**Gallus gallus TUBGCP4 (Gamma-tubulin complex component) [E1BQM2]**

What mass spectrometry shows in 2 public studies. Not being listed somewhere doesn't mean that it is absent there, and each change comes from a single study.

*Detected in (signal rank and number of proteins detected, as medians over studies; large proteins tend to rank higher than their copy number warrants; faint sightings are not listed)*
DT40 cells | rank 3400 of 5100 (2 studies, 2800 to 4000)

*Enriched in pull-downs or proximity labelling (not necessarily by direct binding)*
pull-downs of centriolar satellites from sucrose gradient fractions of chicken STIL knockout DT40 cells expressing PCM1-GFP | anti-GFP pull-down of PCM1-GFP vs IgG control pull-down, in STIL knockout cells | 5.9x (n=4)
pull-downs of centriolar satellites from sucrose gradient fractions of chicken CEP152 knockout DT40 cells expressing PCM1-GFP | anti-GFP pull-down of PCM1-GFP vs IgG control pull-down, in CEP152 knockout cells | quantified only in anti-GFP PCM1 (n=3)